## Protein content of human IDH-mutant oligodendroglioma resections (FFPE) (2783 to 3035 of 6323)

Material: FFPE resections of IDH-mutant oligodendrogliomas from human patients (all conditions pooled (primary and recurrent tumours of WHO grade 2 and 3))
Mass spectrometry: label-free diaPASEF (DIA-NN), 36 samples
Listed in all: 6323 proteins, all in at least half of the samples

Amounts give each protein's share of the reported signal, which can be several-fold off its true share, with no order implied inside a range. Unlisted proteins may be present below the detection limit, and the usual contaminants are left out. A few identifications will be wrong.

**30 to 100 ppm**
Alanine--tRNA ligase, mitochondrial (AARS2); ATP-binding cassette sub-family A member 13 (ABCA13); ATP-binding cassette sub-family F member 2 (ABCF2); ATP-binding cassette sub-family F member 3 (ABCF3); sn-1-specific diacylglycerol lipase ABHD11 (ABHD11); Monoacylglycerol lipase ABHD6 (ABHD6); Acyl-CoA dehydrogenase family member 11 (ACAD11); Arf-GAP with coiled-coil, ANK repeat and PH domain-containing protein 2 (ACAP2); Peroxisomal acyl-coenzyme A oxidase 1 (ACOX1); Peroxisomal acyl-coenzyme A oxidase 3 (ACOX3); Long-chain-fatty-acid--CoA ligase 1 (ACSL1); Disintegrin and metalloproteinase domain-containing protein 10 (ADAM10); Adenylate cyclase type 2 (ADCY2); Activity-dependent neuroprotector homeobox protein (ADNP); ADP-ribosylhydrolase ARH3 (ADPRS); Arf-GAP domain and FG repeat-containing protein 2 (AGFG2); Protein argonaute-1 (AGO1); 1-acyl-sn-glycerol-3-phosphate acyltransferase delta (AGPAT4); Retinal dehydrogenase 2 (ALDH1A2); Alpha-methylacyl-CoA racemase (AMACR); Protein AMBP (AMBP); Annexin A3 (ANXA3); AP-1 complex subunit sigma-1A (AP1S1); Serine/threonine-protein kinase A-Raf (ARAF); Rho GTPase-activating protein 35 (ARHGAP35); Rho guanine nucleotide exchange factor 1 (ARHGEF1); Rho guanine nucleotide exchange factor 12 (ARHGEF12); Rho guanine nucleotide exchange factor 6 (ARHGEF6); Arrestin-C (ARR3).
Arylsulfatase B (ARSB); Tether containing UBX domain for GLUT4 (ASPSCR1); Atlastin-3 (ATL3); Plasma membrane calcium-transporting ATPase 3 (ATP2B3); Methylglutaconyl-CoA hydratase, mitochondrial (AUH); Azurocidin (AZU1); BRISC and BRCA1-A complex member 1 (BABAM1); BAR/IMD domain-containing adapter protein 2 (BAIAP2); Bone morphogenetic protein receptor type-2 (BMPR2); Serine hydrolase BPHL (BPHL); Bromodomain and WD repeat-containing protein 1 (BRWD1); Protein BUD31 homolog (BUD31); Calcium-binding and coiled-coil domain-containing protein 1 (CALCOCO1); Caveolae-associated protein 1 (CAVIN1); Carbonyl reductase [NADPH] 3 (CBR3); CD2 antigen cytoplasmic tail-binding protein 2 (CD2BP2); Pre-mRNA-processing factor 17 (CDC40); Cadherin-13 (CDH13); Cyclin-dependent kinase 17 (CDK17); CUGBP Elav-like family member 2 (CELF2); Centromere protein V (CENPV); Chromosome alignment-maintaining phosphoprotein 1 (CHAMP1); Clathrin interactor 1 (CLINT1); CAP-Gly domain-containing linker protein 1 (CLIP1); ATP-dependent Clp protease proteolytic subunit, mitochondrial (CLPP); Protein canopy homolog 4 (CNPY4); Collagen alpha-1(III) chain (COL3A1); Collagen alpha-2(IV) chain (COL4A2); COP9 signalosome complex subunit 7b (COPS7B).
Probable serine carboxypeptidase CPVL (CPVL); Cartilage acidic protein 1 (CRTAC1); CBP80/20-dependent translation initiation factor (CTIF); CTP synthase 1 (CTPS1); Cathepsin S (CTSS); Cortactin-binding protein 2 (CTTNBP2); Cullin-1 (CUL1); Dolichyl-diphosphooligosaccharide--protein glycosyltransferase subunit DAD1 (DAD1); Dystroglycan 1 (DAG1); Lipoamide acyltransferase component of branched-chain alpha-keto acid dehydrogenase complex, mitochondrial (DBT); Dynactin subunit 4 (DCTN4); DCN1-like protein 1 (DCUN1D1); C-myc promoter-binding protein (DENND4A); Dihydroorotate dehydrogenase (quinone), mitochondrial (DHODH); Dehydrogenase/reductase SDR family member 7B (DHRS7B); Disks large homolog 4 (DLG4); Dedicator of cytokinesis protein 1 (DOCK1); Protein C-mannosyl-transferase DPY19L3 (DPY19L3); Endothelial differentiation-related factor 1 (EDF1); Eukaryotic translation initiation factor 5B (EIF5B); Ribosomal RNA small subunit methyltransferase NEP1 (EMG1); Echinoderm microtubule-associated protein-like 4 (EML4); Endonuclease G, mitochondrial (ENDOG); Cytosolic endo-beta-N-acetylglucosaminidase (ENGASE); Endoplasmic reticulum metallopeptidase 1 (ERMP1); Electron transfer flavoprotein-ubiquinone oxidoreductase, mitochondrial (ETFDH); Exocyst complex component 3 (EXOC3); Exosome complex component CSL4 (EXOSC1); F-box only protein 7 (FBXO7).
Ferrochelatase, mitochondrial (FECH); Peptidyl-prolyl cis-trans isomerase FKBP8 (FKBP8); Ketosamine-3-kinase (FN3KRP); Protein farnesyltransferase/geranylgeranyltransferase type-1 subunit alpha (FNTA); Glutamate decarboxylase 2 (GAD2); Polypeptide N-acetylgalactosaminyltransferase 13 (GALNT13); Gigaxonin (GAN); Growth arrest-specific protein 7 (GAS7); Glutathione hydrolase 7 (GGT7); GRB10-interacting GYF protein 2 (GIGYF2); Glutaredoxin-3 (GLRX3); Guanine nucleotide-binding protein subunit alpha-12 (GNA12); N-acetylglucosamine-1-phosphotransferase subunit gamma (GNPTG); G-protein-signaling modulator 1 (GPSM1); Glutathione S-transferase Mu 1 (GSTM1); General transcription factor IIF subunit 1 (GTF2F1); Beta-glucuronidase (GUSB); Hyaluronan and proteoglycan link protein 2 (HAPLN2); Hemoglobin subunit gamma-2 (HBG2); Protein deacetylase HDAC6 (HDAC6); E3 ubiquitin-protein ligase HECTD1 (HECTD1); Probable E3 ubiquitin-protein ligase HERC4 (HERC4); Beta-hexosaminidase subunit beta (HEXB); 17S U2 SnRNP complex component HTATSF1 (HTATSF1); Interferon-induced protein with tetratricopeptide repeats 5 (IFIT5); U3 small nucleolar ribonucleoprotein protein IMP3 (IMP3); Phosphatidylinositol 3,4,5-trisphosphate 5-phosphatase 2 (INPPL1); Integrin alpha-2 (ITGA2); Integral membrane protein 2C (ITM2C).
Intersectin-1 (ITSN1); Small conductance calcium-activated potassium channel protein 3 (KCNN3); BTB/POZ domain-containing protein KCTD21 (KCTD21); Kinesin light chain 4 (KLC4); Kelch-like protein 22 (KLHL22); Laminin subunit alpha-5 (LAMA5); Ragulator complex protein LAMTOR4 (LAMTOR4); Phospholysine phosphohistidine inorganic pyrophosphate phosphatase (LHPP); DNA ligase 3 (LIG3); Protein lin-7 homolog C (LIN7C); Protein LRATD2 (LRATD2); Low-density lipoprotein receptor-related protein 2 (LRP2); Leucine-rich repeat neuronal protein 1 (LRRN1); Protein LSM12 (LSM12); Lumican (LUM); Membrane-associated guanylate kinase, WW and PDZ domain-containing protein 2 (MAGI2); Mitogen-activated protein kinase 11 (MAPK11); Mitogen-activated protein kinase 12 (MAPK12); Microtubule-associated serine/threonine-protein kinase 1 (MAST1); Membrane-bound acylglycerophosphatidylinositol O-acyltransferase MBOAT7 (MBOAT7); DNA replication licensing factor MCM5 (MCM5); Mesoderm-specific transcript homolog protein (MEST); Mitofusin-1 (MFN1); Maestro heat-like repeat-containing protein family member 1 (MROH1); Large ribosomal subunit protein mL41 (MRPL41); Small ribosomal subunit protein mS25 (MRPS25); Small ribosomal subunit protein bS1m (MRPS28); Small ribosomal subunit protein uS7m (MRPS7); Metaxin-1 (MTX1).
Multivesicular body subunit 12B (MVB12B); Neutral cholesterol ester hydrolase 1 (NCEH1); Neuronal calcium sensor 1 (NCS1); NADH dehydrogenase [ubiquinone] 1 subunit C2 (NDUFC2); Nuclear factor NF-kappa-B p105 subunit (NFKB1); Nidogen-1 (NID1); Nucleolar protein 9 (NOP9); Nuclear receptor-binding protein 2 (NRBP2); Nuclear respiratory factor 1 (NRF1); NT-3 growth factor receptor (NTRK3); Nuclear ubiquitous casein and cyclin-dependent kinase substrate 1 (NUCKS1); Nuclear pore complex protein Nup155 (NUP155); Nuclear pore complex protein Nup214 (NUP214); Nuclear RNA export factor 1 (NXF1); 2'-5'-oligoadenylate synthase 3 (OAS3); Presenilin-associated rhomboid-like protein, mitochondrial (PARL); Programmed cell death protein 10 (PDCD10); Programmed cell death protein 5 (PDCD5); 3',5'-cyclic-AMP phosphodiesterase 4B (PDE4B); PDZ domain-containing protein 8 (PDZD8); PHD finger protein 24 (PHF24); Phosphorylase b kinase regulatory subunit alpha, skeletal muscle isoform (PHKA1); Phosphorylase b kinase regulatory subunit alpha, liver isoform (PHKA2); Presequence protease, mitochondrial (PITRM1); Phospholipase A-2-activating protein (PLAA); Putative phospholipase B-like 2 (PLBD2); 1-phosphatidylinositol 4,5-bisphosphate phosphodiesterase beta-3 (PLCB3); Plexin-B3 (PLXNB3); Calcium-independent phospholipase A2-gamma (PNPLA8).
DNA-directed RNA polymerases I, II, and III subunit RPABC3 (POLR2H); DNA-directed RNA polymerase III subunit RPC1 (POLR3A); Protoporphyrinogen oxidase (PPOX); Serine/threonine-protein phosphatase 2A 56 kDa regulatory subunit beta isoform (PPP2R5B); Calcineurin subunit B type 1 (PPP3R1); Guanine nucleotide-exchange factor SEC12 (PREB); Prolargin (PRELP); Proteasome subunit beta type-7 (PSMB7); 26S proteasome non-ATPase regulatory subunit 14 (PSMD14); 26S proteasome non-ATPase regulatory subunit 9 (PSMD9); Receptor-type tyrosine-protein phosphatase F (PTPRF); Pyrroline-5-carboxylate reductase 3 (PYCR3); Ran GTPase-activating protein 1 (RANGAP1); Calcipressin-1 (RCAN1); Receptor expression-enhancing protein 1 (REEP1); Raftlin-2 (RFTN2); Ral guanine nucleotide dissociation stimulator-like 2 (RGL2); E3 ubiquitin-protein ligase RING1 (RING1); E3 ubiquitin-protein ligase RNF170 (RNF170); RNA-binding protein with serine-rich domain 1 (RNPS1); Replication protein A 32 kDa subunit (RPA2); RNA polymerase II-associated protein 1 (RPAP1); Ribose-5-phosphate isomerase (RPIA); Large ribosomal subunit protein eL33 (RPL35A); Ribosomal protein eL42-like (RPL36AL); Regulation of nuclear pre-mRNA domain-containing protein 2 (RPRD2); Ras-related protein R-Ras (RRAS); U3 small nucleolar RNA-interacting protein 2 (RRP9); RUS family member 1 (RUSF1).
U4/U6.U5 tri-snRNP-associated protein 1 (SART1); Sodium channel protein type 2 subunit alpha (SCN2A); Sterol carrier protein 2 (SCP2); Translocation protein SEC63 homolog (SEC63); Kallistatin (SERPINA4); Shiftless antiviral inhibitor of ribosomal frameshifting protein (SHFL); Mitochondrial glutamate carrier 2 (SLC25A18); Long-chain fatty acid transport protein 1 (SLC27A1); SWI/SNF-related matrix-associated actin-dependent regulator of chromatin subfamily D member 3 (SMARCD3); Structural maintenance of chromosomes flexible hinge domain-containing protein 1 (SMCHD1); Nonsense-mediated mRNA decay factor SMG8 (SMG8); Spermine synthase (SMS); U1 small nuclear ribonucleoprotein C (SNRPC); Spermatogenesis-associated protein 20 (SPATA20); Striated muscle preferentially expressed protein kinase (SPEG); SLIT-ROBO Rho GTPase-activating protein 2 (SRGAP2); Cohesin subunit SA-2 (STAG2); Transcription elongation factor SPT6 (SUPT6H); Synaptotagmin-like protein 4 (SYTL4); Antigen peptide transporter 2 (TAP2); Deoxyribonuclease TATDN3 (TATDN3); TBC1 domain family member 5 (TBC1D5); TBC1 domain family member 9B (TBC1D9B); Transcription elongation factor A protein 1 (TCEA1); Tectonin beta-propeller repeat-containing protein 2 (TECPR2); Alpha-globin transcription factor CP2 (TFCP2); Transforming growth factor-beta receptor-associated protein 1 (TGFBRAP1); Thiamine-triphosphatase (THTPA); Delta(14)-sterol reductase TM7SF2 (TM7SF2).
Transmembrane protein 132A (TMEM132A); Transmembrane protein 14C (TMEM14C); Transmembrane protein 205 (TMEM205); Thioredoxin-related transmembrane protein 1 (TMX1); Tensin-3 (TNS3); Quinone oxidoreductase PIG3 (TP53I3); Tripartite motif-containing protein 46 (TRIM46); E3 ubiquitin-protein ligase TRIM47 (TRIM47); Tuberin (TSC2); Elongation factor Ts, mitochondrial (TSFM); Ubiquitin-conjugating enzyme E2 D3 (UBE2D3); Ubiquitin-conjugating enzyme E2 Q1 (UBE2Q1); Ubiquitin-fold modifier 1 (UFM1); Deubiquitinating protein VCPIP1 (VCPIP1); Intermembrane lipid transfer protein VPS13A (VPS13A); von Willebrand factor (VWF); WD repeat-containing protein 18 (WDR18); WD repeat-containing protein 81 (WDR81); ATPase WRNIP1 (WRNIP1); WW domain-containing oxidoreductase (WWOX); Zinc finger ZZ-type and EF-hand domain-containing protein 1 (ZZEF1).